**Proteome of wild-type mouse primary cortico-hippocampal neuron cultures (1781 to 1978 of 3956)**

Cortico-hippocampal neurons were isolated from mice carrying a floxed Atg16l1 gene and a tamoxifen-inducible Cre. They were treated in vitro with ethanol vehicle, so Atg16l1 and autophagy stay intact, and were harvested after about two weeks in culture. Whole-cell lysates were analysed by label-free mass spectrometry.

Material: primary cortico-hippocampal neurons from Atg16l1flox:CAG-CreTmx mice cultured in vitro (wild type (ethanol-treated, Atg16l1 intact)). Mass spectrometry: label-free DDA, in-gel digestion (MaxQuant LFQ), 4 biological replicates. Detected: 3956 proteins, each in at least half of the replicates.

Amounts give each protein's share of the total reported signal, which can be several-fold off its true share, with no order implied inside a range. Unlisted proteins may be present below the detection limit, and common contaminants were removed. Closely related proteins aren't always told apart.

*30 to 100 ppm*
Acbd3 [Q8BMP6]
Acsl4 [Q9QUJ7]
Actr10 [Q9QZB7]
Actr1b [Q8R5C5]
Agfg1 [Q8K2K6]
Akt1 [P31750]
Ampd2 [Q9DBT5]
Ap3b1 [Q9Z1T1]
Apeh [Q8R146]
Arf5 [P84084]
Arf6 [P62331]
Arhgef12 [Q8R4H2]
Arpin [Q9D0A3]
Arxes2/Arxes1 [C0HK80]
Atg3 [Q9CPX6]
Atp5f1d [Q9D3D9]
Atp5mk [Q78IK2]
Blvrb [Q923D2]
Brcc3 [P46737]
Btf3 [Q64152]
C2cd2l [Q80X80]
Camk1 [Q91YS8]
Caskin1 [Q6P9K8]
Ccdc22 [Q9JIG7]
Ccdc88a [Q5SNZ0]
Cd47 [Q61735]
Chmp1a [Q921W0]
Ciapin1 [Q8WTY4]
Clpp [O88696]
Clptm1 [Q8VBZ3]
Cnot1 [Q6ZQ08]
Copg2 [Q9QXK3]
Cops7a [Q9CZ04]
Coro2b [Q8BH44]
Csk [P41241]
Csnk2a2 [O54833]
Cst3 [P21460]
Cul4b [A2A432]
Cyp51a1 [Q8K0C4]
Dlgap4 [B1AZP2]
Dnajb4 [Q9D832]
Dnajc7 [Q9QYI3]
Eif1ax/Eif1a [Q8BMJ3]
Eif6 [O55135]
Endod1 [Q8C522]
Ensa [P60840]
Exoc1 [Q8R3S6]
Exoc2 [Q9D4H1]
Exoc3 [Q6KAR6]
Exoc8 [Q6PGF7]
Faf2 [Q3TDN2]
Fam120c [Q8C3F2]
Flii [Q9JJ28]
Gabarapl1 [Q8R3R8]
Galk1 [Q9R0N0]
Gfpt1 [P47856]
Glrx5 [Q80Y14]
Gmpr2 [Q99L27]
Gng12 [Q9DAS9]
Gnpda1 [O88958]
Gorasp2 [Q99JX3]
Gpc2 [Q8BKV1]
Gria1 [P23818]
Gss [P51855]
Guk1 [Q64520]
Hbs1l [Q69ZS7]
Hdac2 [P70288]
Hectd4 [E9Q2E4]
Hnrnph3 [D3YWT1]
Igsf3 [Q6ZQA6]
Inpp4a [Q9EPW0]
Irgq [Q8VIM9]
Kctd16 [Q5DTY9]
Kif21a [Q9QXL2]
Kif3a [P28741]
Kras [P32883]
L3hypdh [Q9CXA2]
Lamb2 [Q61292]
Lcmt1 [A2RTH5]
Lima1 [Q9ERG0]
M6pr [P24668]
Man2b1 [O09159]
Map2k6 [P70236]
Mcts1 [Q9DB27]
Mecp2 [Q9Z2D6]
Metap2 [O08663]
Mff [Q6PCP5]
Mgst3 [Q9CPU4]
Mpdz [Q8VBX6]
Mpp2 [Q9WV34]
Mta2 [Q9R190]
Mtatp6 [P00848]
Mtor [Q9JLN9]
Mtx1 [P47802]
Mtx2 [O88441]
Naa10 [Q9QY36]
Naa50 [Q6PGB6]
Naga [Q9QWR8]
Nav1 [Q8CH77]
Ndufb8 [Q9D6J5]
Ndufs7 [Q9DC70]
Nedd4l [Q8CFI0]
Nefl [P08551]
Nfasc [Q810U3]
Nfix [Q3TYK3]
Nfs1 [Q9Z1J3]
Nif3l1 [Q9EQ80]
Nisch [Q80TM9]
Nlgn3 [Q8BYM5]
Nmt2 [O70311]
Nnt [Q61941]
Nop58 [Q6DFW4]
Nqo1 [Q64669]
Nrxn2 [E9Q7X7]
Ociad1 [Q9CRD0]
Osbp [Q3B7Z2]
Pakap [O54931]
Pcdh1 [Q8CFX3]
Pdp1 [Q3UV70]
Pfas [Q5SUR0]
Pgap1 [Q3UUQ7]
Pgm2 [Q7TSV4]
Pgp [Q8CHP8]
Pigs [Q6PD26]
Pik3r1 [P26450]
Plgrkt [Q9D3P8]
Plin3 [Q9DBG5]
Ppm1a [P49443]
Ppp1r1a [Q9ERT9]
Ppp1r2 [Q9DCL8]
Ppp1r21 [Q3TDD9]
Prkacb [P68181]
Prkar1b [P12849]
Prkcb [P68404]
Prkra [Q9WTX2]
Prnp [P04925]
Prps1 [Q9D7G0]
Prpsap1 [Q9D0M1]
Prune1 [Q8BIW1]
Psmd14 [O35593]
Ptges2 [Q8BWM0]
Ptgr2 [Q8VDQ1]
Pycr3 [Q9DCC4]
Rab3d [P35276]
Rab3gap2 [Q8BMG7]
Rabggta [Q9JHK4]
Ranbp3 [Q9CT10]
Rap2b [P61226]
Rgs6 [Q9Z2H2]
Rhog [P84096]
Rnmt [Q9D0L8]
Rps6ka5 [Q8C050]
Scamp3 [O35609]
Sccpdh [Q8R127]
Scfd1 [Q8BRF7]
Sec24d [Q6NXL1]
Sec61b [Q9CQS8]
Sf3a3 [Q9D554]
Slc27a4 [Q91VE0]
Slc38a1 [Q8K2P7]
Slc8a1 [P70414]
Slc8a2 [Q8K596]
Smap1 [Q91VZ6]
Smarca4 [Q3TKT4]
Snrnp40 [Q6PE01]
Snrpf [P62307]
Snrpg [P62309]
Sord [Q64442]
Srp54 [P14576]
Srsf10 [Q9R0U0]
Ssr4 [Q62186]
Stmn3 [O70166]
Stoml2 [Q99JB2]
Stt3a [P46978]
Stub1 [Q9WUD1]
Stxbp5 [Q8K400]
Sub1 [P11031]
Syngr3 [Q8R191]
Timm50 [Q9D880]
Tm9sf4 [Q8BH24]
Tmem65 [Q4VAE3]
Tnpo3 [Q6P2B1]
Tp53bp1 [P70399]
Trappc3 [O55013]
Trmt112 [Q9DCG9]
Tsc22d1 [P62500]
Tsg101 [Q61187]
Ttn [A2ASS6]
U2af1 [Q9D883]
Ube3a [O08759]
Ubxn1 [Q922Y1]
Ugdh [O70475]
Vat1l [Q80TB8]
Vcpip1 [Q8CDG3]
Vps16 [Q920Q4]
Vps50 [Q8CI71]
Xpo5 [Q924C1]
Zmpste24 [Q80W54]